Title: BP3075 DUF484 family protein in Bordetella pertussis

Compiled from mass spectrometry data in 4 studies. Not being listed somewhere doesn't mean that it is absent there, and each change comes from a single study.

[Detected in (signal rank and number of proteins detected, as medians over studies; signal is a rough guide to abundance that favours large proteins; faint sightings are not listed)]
cultured cells; no. 700 of 1500 (3 studies, 240 to 1000)

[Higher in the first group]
Bordetella pertussis Tohama I cultured in Steiner-Scholte medium; hfq deletion vs wild type, both in iron-depleted medium: quantified only in hfq mutant iron-depleted (n=4)
Bordetella pertussis Tohama I cultured in Steiner-Scholte medium; iron-depleted vs iron-replete medium, hfq mutant: quantified only in hfq mutant iron-depleted (n=4)